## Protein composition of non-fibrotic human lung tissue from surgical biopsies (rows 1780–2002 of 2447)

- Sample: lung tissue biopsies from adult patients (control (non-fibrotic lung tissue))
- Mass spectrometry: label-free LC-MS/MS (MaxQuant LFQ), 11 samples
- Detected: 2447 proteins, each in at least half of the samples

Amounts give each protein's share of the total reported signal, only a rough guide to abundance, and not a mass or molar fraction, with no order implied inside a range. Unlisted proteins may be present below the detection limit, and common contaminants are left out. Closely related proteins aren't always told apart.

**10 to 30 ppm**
ACAD9 [Q9H845]; ACOT13 [Q9NPJ3]; ACSL5 [Q9ULC5]; ACSS2 [Q9NR19]; ACTR1B [P42025]; ADSS2 [P30520]; AFG3L2 [Q9Y4W6]; AGFG1 [P52594]; AGL [P35573]; AHSA1 [O95433]; AP3D1 [O14617]; AP3M1 [Q9Y2T2]; APOL2 [Q9BQE5]; ARAP1 [Q96P48]; ARHGAP18 [Q8N392]; ARHGEF2 [Q92974]; ARMT1 [Q9H993]; ATP1B3 [P54709].
ATP6V1G1 [O75348]; BID [P55957]; BPI [P17213]; BRK1 [Q8WUW1]; BTF3 [P20290]; CACNA2D1 [P54289]; CBX5 [P45973]; CCDC124 [Q96CT7]; CCDC22 [O60826]; CCDC47 [Q96A33]; CD74 [P04233]; CD99 [P14209]; CDC42BPB [Q9Y5S2]; CDC42EP4 [Q9H3Q1]; CLC [Q05315]; CLIC6 [Q96NY7]; COPS7A [Q9UBW8]; COPS8 [Q99627].
COX7C [P15954]; CPT1A [P50416]; CRYL1 [Q9Y2S2]; CRYM [Q14894]; CSNK2B [P67870]; CTBP1 [Q13363]; CTSA [P10619]; CUTA [O60888]; DDX19A [Q9NUU7]; DDX23 [Q9BUQ8]; DERA [Q9Y315]; DFFA [O00273]; DKC1 [O60832]; DNAJA2 [O60884]; DNAJB1 [P25685]; DUSP3 [P51452]; DUT [P33316]; ECM1 [Q16610].
EGFR [P00533]; EHBP1L1 [Q8N3D4]; EIF3E [P60228]; EIF3G [O75821]; EMC1 [Q8N766]; EPB41L1 [Q9H4G0]; EPHX2 [P34913]; EPS15 [P42566]; EPS15L1 [Q9UBC2]; ERBIN [Q96RT1]; EXOC4 [Q96A65]; FAM98B [Q52LJ0]; FCER1G [P30273]; FDXR [P22570]; FECH [P22830]; FKBP15 [Q5T1M5]; GATD1 [Q8NB37]; GFPT1 [Q06210].
GGCT [O75223]; GLB1 [P16278]; GLRX3 [O76003]; GM2A [P17900]; GMPPA [Q96IJ6]; GORASP2 [Q9H8Y8]; GSS [P48637]; H6PD [O95479]; HDDC3 [Q8N4P3]; HDGFL2 [Q7Z4V5]; HIBCH [Q6NVY1]; HMBS [P08397]; HMOX1 [P09601]; HSBP1 [O75506]; HTRA1 [Q92743]; IDH3G [P51553]; IFIT3 [O14879]; IGHV4-59/IGHV4-34/IGHV4-39 [P01825].
IGLV1-47 [P01700]; IGLV2-8 [P01709]; ILVBL [A1L0T0]; ITGA5 [P08648]; ITGAM [P11215]; ITPR1 [Q14643]; KIF13B [Q9NQT8]; LIMD1 [Q9UGP4]; LIMS4/LIMS3 [P0CW20]; LIN7C [Q9NUP9]; LPA [P08519]; LRPAP1 [P30533]; LSM2 [Q9Y333]; LSS [P48449]; LZTFL1 [Q9NQ48]; MAN2B1 [O00754]; ME1 [P48163]; MESD [Q14696].
MGLL [Q99685]; MICAL1 [Q8TDZ2]; MTCH1 [Q9NZJ7]; MYO18A [Q92614]; NAE1 [Q13564]; NCF2 [P19878]; NDUFA5 [Q16718]; NDUFA7 [O95182]; NDUFA8 [P51970]; NDUFS5 [O43920]; NDUFV2 [P19404]; NEK9 [Q8TD19]; NIPSNAP1 [Q9BPW8]; NRP1 [O14786]; NUDCD2 [Q8WVJ2]; NUMB [P49757]; NUP93 [Q8N1F7]; PABPC4 [Q13310].
PABPN1 [Q86U42]; PACSIN3 [Q9UKS6]; PAFAH1B3 [Q15102]; PAPLN [O95428]; PDGFRB [P09619]; PEPD [P12955]; PFDN6 [O15212]; PLA2G2A [P14555]; PPM1A [P35813]; PPM1G [O15355]; PPP2R5A [Q15172]; PPT1 [P50897]; PREB [Q9HCU5]; PRKAA1 [Q13131]; PRKCA [P17252]; PRKRA [O75569]; PRMT1 [Q99873]; PSMB3 [P49720].
PSMB7 [Q99436]; PTGFRN [Q9P2B2]; PTK2 [Q05397]; PTPN23 [Q9H3S7]; PURB [Q96QR8]; PXDN [Q92626]; RAB35 [Q15286]; RAD50 [Q92878]; RALB [P11234]; RANBP3 [Q9H6Z4]; RANGAP1 [P46060]; RAP1A [P62834]; RAP2B/RAP2A [P61225]; RBM25 [P49756]; RBM8A [Q9Y5S9]; RBP1 [P09455]; RCSD1 [Q6JBY9]; RHOC [P08134].
RNF213 [Q63HN8]; ROCK1 [Q13464]; RPA3 [P35244]; RPL36 [Q9Y3U8]; RPL38 [P63173]; SAFB [Q15424]; SAMM50 [Q9Y512]; SCAMP3 [O14828]; SEC16A [O15027]; SEC23B [Q15437]; SEC23IP [Q9Y6Y8]; SEPHS1 [P49903]; SEPTIN6 [Q14141]; SGCD [Q92629]; SGTA [O43765]; SH3BP1 [Q9Y3L3]; SKIC8 [Q9GZS3]; SLC25A1 [P53007].
SLC25A12 [O75746]; SLPI [P03973]; SMC3 [Q9UQE7]; SMTN [P53814]; SNRPA1 [P09661]; SNRPC [P09234]; SP100 [P23497]; SPR [P35270]; SRP72 [O76094]; SSC5D [A1L4H1]; STAB1 [Q9NY15]; STAM [Q92783]; STAT6 [P42226]; STOML2 [Q9UJZ1]; STXBP1 [P61764]; TACC1 [O75410]; TAP1 [Q03518]; TARS1 [P26639].
TCERG1 [O14776]; TCIRG1 [Q13488]; TFAM [Q00059]; TMED2 [Q15363]; TMEM119 [Q4V9L6]; TOM1L2 [Q6ZVM7]; TOP1 [P11387]; TRIP10 [Q15642]; TSNAX [Q99598]; TTLL12 [Q14166]; TXNDC12 [O95881]; UBA3 [Q8TBC4]; UBAP2L [Q14157]; UBE2D2/UBE2D3 [P62837]; UBTF [P17480]; UBXN6 [Q9BZV1]; UFC1 [Q9Y3C8]; VPS29 [Q9UBQ0].
VTA1 [Q9NP79]; WASF2 [Q9Y6W5]; WIPF1 [O43516]; XPNPEP1 [Q9NQW7]; XPO7 [Q9UIA9]; XRN2 [Q9H0D6]; YES1 [P07947].